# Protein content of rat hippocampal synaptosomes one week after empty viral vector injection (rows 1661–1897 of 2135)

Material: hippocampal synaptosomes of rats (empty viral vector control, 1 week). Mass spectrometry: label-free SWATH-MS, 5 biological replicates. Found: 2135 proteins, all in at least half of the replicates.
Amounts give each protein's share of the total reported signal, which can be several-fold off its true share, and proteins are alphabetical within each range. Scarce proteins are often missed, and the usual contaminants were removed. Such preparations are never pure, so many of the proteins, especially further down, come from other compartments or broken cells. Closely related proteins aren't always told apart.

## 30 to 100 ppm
A0A0H2UHF5; Ig-like domain-containing protein (AABR07060872.1); Acyl-CoA dehydrogenase family, member 8 (Acad8); Low molecular weight phosphotyrosine protein phosphatase (Acp1); Adhesion G protein-coupled receptor B1 (Adgrb1); Adhesion G-protein coupled receptor G1 (Adgrg1); Aminoacyl tRNA synthetase complex-interacting multifunctional protein 1 (Aimp1); AMP deaminase (Ampd3); Apolipoprotein D (Apod); Adaptor protein, phosphotyrosine interacting with PH domain and leucine zipper 1 (Appl1); Armadillo repeat-containing X-linked protein 3 (Armcx3); Splicing regulator ARVCF (Arvcf); Alpha-tubulin N-acetyltransferase 1 (Atat1); V-type proton ATPase subunit G (Atp6v1g1); Ataxin-10 (Atxn10); B0BN65.
B2RYT7; B2RZD1; B4F7C1; BAG family molecular chaperone regulator 5 (Bag5); Bcl2-like 13 (Bcl2l13); Biphenyl hydrolase-like (Serine hydrolase) (Bphl); Protein BRICK1 (Brk1); C2 domain-containing protein 5 (C2cd5); Calcium binding protein 39-like (Cab39l); Calmodulin regulated spectrin-associated protein family, member 3 (Camsap3); Calpain-5 (Capn5); Calpain, small subunit 1 (Capns1); Cysteine--tRNA ligase, cytoplasmic (Cars1); Coiled-coil and C2 domain-containing protein 1A (Cc2d1a); Coiled-coil domain-containing protein 22 (Ccdc22); Coiled-coil domain containing 51 (Ccdc51).
Coiled-coil domain containing 6 (Ccdc6); Centrosomal protein 170B (Cep170b); Cytoskeleton-associated protein 5 (Ckap5); Enthoprotin (Clint1); COP9 signalosome complex subunit 2 (Cops2); COP9 signalosome complex subunit 5 (Cops5); Ubiquinone biosynthesis O-methyltransferase, mitochondrial (Coq3); Carboxypeptidase D (Cpd); Carnitine O-palmitoyltransferase 1, liver isoform (Cpt1a); Adapter molecule crk (Crk); D3ZTB5; D4A746; D4A9Q5; Dolichyl-diphosphooligosaccharide--protein glycosyltransferase subunit DAD1 (Dad1); Diacylglycerol kinase (Dgkz); Dehydrogenase/reductase SDR family member 7B (Dhrs7b).
DLG associated protein 4 (Dlgap4); DnaJ homolog subfamily C member 10 (Dnajc10); Developmentally-regulated GTP-binding protein 1 (Drg1); Dynein light chain roadblock-type 1 (Dynlrb1); Dynein light chain Tctex-type 3 (Dynlt3); Protein EFR3 homolog A (Efr3a); EH-domain containing 4 (Ehd4); Eukaryotic translation initiation factor 2 subunit 1 (Eif2s1); Eukaryotic translation initiation factor 3 subunit A (Eif3a); Eukaryotic translation initiation factor 3 subunit J (Eif3j); ELAV-like protein 1 (Elavl1); Protein enabled homolog (Enah); Ectonucleotide pyrophosphatase/phosphodiesterase family member 5 (Enpp5); EPM2A interacting protein 1 (Epm2aip1); F1LT58; Family with sequence similarity 120 member B (Fam120b).
Fibrinogen beta chain (Fgb); Four and a half LIM domains protein 1 (Fhl1); Formin-like 2 (Fmnl2); Fus RNA binding protein (Fus); FXYD domain-containing ion transport regulator 6 (Fxyd6); Glutamine amidotransferase-like class 1 domain-containing protein 1 (Gatd1); Glycine cleavage system H protein, mitochondrial (Gcsh); Lysophospholipase D GDPD1 (Gdpd1); GMP synthase [glutamine-hydrolyzing] (Gmps); Guanine nucleotide-binding protein-like 1 (Gnl1); Glypican 4 (Gpc4); Glutathione peroxidase (Gpx1); Metabotropic glutamate receptor 3 (Grm3); G-rich sequence factor 1 (Grsf1); G1 to S phase transition 1 (Gspt1); Glutathione S-transferase theta-2 (Gstt2).
Intracellular hyaluronan-binding protein 4 (Habp4); Histidine--tRNA ligase, cytoplasmic (Hars1); Beta-hexosaminidase subunit alpha (Hexa); Homer protein homolog 2 (Homer2); Interleukin enhancer-binding factor 2 (Ilf2); Isochorismatase domain containing 2b (Isoc2b); Inositol-3-phosphate synthase 1 (Isyna1); Lysine--tRNA ligase (Kars1); G protein-activated inward rectifier potassium channel 1 (Kcnj3); Importin subunit alpha (Kpna3); Lysophosphatidylglycerol acyltransferase 1 (Lpgat1); Prolow-density lipoprotein receptor-related protein 1 (Lrp1); MAP kinase-activating death domain protein (Madd); Mesencephalic astrocyte-derived neurotrophic factor (Manf); Dual specificity mitogen-activated protein kinase kinase 1 (Map2k1); MAP7 domain containing 1 (Map7d1).
Mitochondrial antiviral-signaling protein (Mavs); MTOR-associated protein MEAK7 (Meak7); Calcium uptake protein 1, mitochondrial (Micu1); Cytoplasmic protein (Nck2); Nebulette (Nebl); Nectin-1 (Nectin1); Cysteine desulfurase (Nfs1); NFU1 iron-sulfur cluster scaffold homolog, mitochondrial (Nfu1); Deaminated glutathione amidase (Nit1); Nucleophosmin (Npm1); Nuclear receptor interacting protein 3 (Nrip3); Netrin G2 (Ntng2); Oxysterol-binding protein (Osbp); Serine/threonine-protein kinase PAK 2 (Pak2); Probable proline--tRNA ligase, mitochondrial (Pars2); CDP-diacylglycerol--glycerol-3-phosphate 3-phosphatidyltransferase (Pgs1).
GPI-anchor transamidase component PIGS (Pigs); Type 1 phosphatidylinositol 4,5-bisphosphate 4-phosphatase (Pip4p1); Phospholipase A-2-activating protein (Plaa); Phosphatidylinositol-specific phospholipase C, X domain containing 3 (Plcxd3); Neurabin-1 (Ppp1r9a); Interferon-inducible double-stranded RNA-dependent protein kinase activator A (Prkra); Proteasome 26S subunit, non-ATPase 7 (Psmd7); Phosphatidylglycerophosphatase and protein-tyrosine phosphatase 1 (Ptpmt1); Tyrosine-protein phosphatase non-receptor type 1 (Ptpn1); Receptor-type tyrosine-protein phosphatase N2 (Ptprn2); Pyrroline-5-carboxylate reductase 3 (Pycr3); Q5RJR9; Q68FZ8; KH domain-containing RNA-binding protein QKI (Qki); Ras GTPase-activating protein 3 (Rasa3); Reticulocalbin-1 (Rcn1).
NADP-retinol dehydrogenase (Rdh11); Mitochondrial Rho GTPase 2 (Rhot2); RIMS-binding protein 2 (Rimbp2); Regulatory associated protein of MTOR, complex 1 (Rptor); Sodium channel regulatory subunit beta-1 (Scn1b); SCY1-like protein 2 (Scyl2); Semaphorin-7A (Sema7a); Shisa family member 7 (Shisa7); Serine/threonine-protein kinase SIK3 (Sik3); Mitochondrial adenyl nucleotide antiporter SLC25A23 (Slc25a23); Anion exchange protein (Slc4a10); Alpha-1-syntrophin (Snta1); Sortilin (Sort1); Spectrin, beta, non-erythrocytic 4 (Sptbn4); Single-stranded DNA-binding protein, mitochondrial (Ssbp1); Signal transducer and activator of transcription 1 (Stat1).
Stathmin (Stmn1); Syntaxin 16 (Stx16); Sulfotransferase 4A1 (Sult4a1); Synaptic vesicle 2-related protein (Svop); Translational activator of cytochrome c oxidase 1 (Taco1); TBC1 domain family member 24 (Tbc1d24); T-complex 11 like 1 (Tcp11l1); Mitochondrial import inner membrane translocase subunit Tim21 (Timm21); TIP41-like protein (Tiprl); Calcium load-activated calcium channel (Tmco1); Novel acetylcholine receptor chaperone (Tmem35a); Protein disulfide-isomerase TMX3 (Tmx3); Triple functional domain protein (Trio); Ubiquilin 2 (Ubqln2); Ubiquitin carboxyl-terminal hydrolase (Uchl3); Vesicle amine transport 1-like (Vat1l).
Vascular cell adhesion protein 1 (Vcam1); Vacuolar protein sorting-associated protein 11 homolog (Vps11); WW domain binding protein 2 (Wbp2); WD repeat-containing protein 48 (Wdr48).

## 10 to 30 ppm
A0A0G2K5D4; A0A0G2K8G8; A0A0G2K9D7; Ac1288 (AABR07026291.1); Aldehyde dehydrogenase 1 family, member A1 (Aldh1a1); Ankyrin repeat domain-containing protein 46 (Ankrd46); Acylamino-acid-releasing enzyme (Apeh); Beta-arrestin-1 (Arrb1); Ubiquitin-like-conjugating enzyme ATG3 (Atg3); Atlastin GTPase 2 (Atl2); Attractin (Atrn); B2GUZ6; Large proline-rich protein BAG6 (Bag6); Charged multivesicular body protein 6 (Chmp6); Mitochondrial disaggregase (Clpb); Calsyntenin-1 (Clstn1).
Canopy FGF signaling regulator 2 (Cnpy2); Coatomer subunit epsilon (Cope); Coronin-7 (Coro7); Dedicator of cytokinesis 9 (Dock9); Dystrobrevin (Dtna); Eukaryotic translation initiation factor 2 subunit 3, X-linked (Eif2s3); Eukaryotic translation initiation factor 3 subunit I (Eif3i); Endonuclease domain containing 1 (Endod1); Exocyst complex component (Exoc6); F1LMV8; F1LP46; F1MAB9; Family with sequence similarity 98, member B (Fam98b); F-box only protein 6 (Fbxo6); Fibronectin type III and SPRY domain-containing protein 1 (Fsd1); G3V9L3.
Cyclin-G-associated kinase (Gak); Glutaryl-CoA dehydrogenase, mitochondrial (Gcdh); GDP-L-fucose synthase (Gfus); Protein GOLM2 (Golm2); Potassium/sodium hyperpolarization-activated cyclic nucleotide-gated channel 1 (Hcn1); Haloacid dehalogenase like hydrolase domain containing 5 (Hdhd5); Heterogeneous nuclear ribonucleoprotein A0 (Hnrnpa0); I6L9G6; Iron-sulfur cluster assembly 1 homolog, mitochondrial (Isca1); Integrin beta (Itgb1); Potassium channel tetramerization domain containing 4 (Kctd4); Leucine-rich repeat-containing protein 73 (Lrrc73); Membrane associated guanylate kinase, WW and PDZ domain containing 2 (Magi2); Microtubule-associated protein (Map2); Methionine adenosyltransferase 2 subunit beta (Mat2b); Megakaryocyte-associated tyrosine-protein kinase (Matk).
Mitochondrial ribosomal protein S22 (Mrps22); Phosphatidylinositol-3,5-bisphosphate 3-phosphatase MTMR6 (Mtmr6); NADH dehydrogenase [ubiquinone] 1 alpha subcomplex assembly factor 3 (Ndufaf3); O88321; Protein-arginine deiminase (Padi2); Poly(A) binding protein interacting protein 1 (Paip1); Protein kinase N3 (Pkn3); Pyridoxal phosphate homeostasis protein (Plpbp); 5'-AMP-activated protein kinase catalytic subunit alpha-1 (Prkaa1); Protein arginine N-methyltransferase 1 (Prmt1); Proline dehydrogenase (Prodh); 26S proteasome non-ATPase regulatory subunit 5 (Psmd5); Q5RJK6; Histone-lysine N-methyltransferase SETD7 (Setd7); Sarcolemmal membrane-associated protein (Slmap); Sorbitol dehydrogenase (Sord).
Serine racemase (Srr); Tenascin (Tnc); Tripartite motif-containing protein 46 (Trim46); Ufm1-specific protease 2 (Ufsp2); Ubiquitin carboxyl-terminal hydrolase 7 (Usp7); Vacuolar protein sorting-associated protein 18 homolog (Vps18); VPS35 endosomal protein-sorting factor-like (Vps35l); WD repeat and FYVE domain-containing protein 1 (Wdfy1); RCG33491, isoform CRA_b (Zfp207).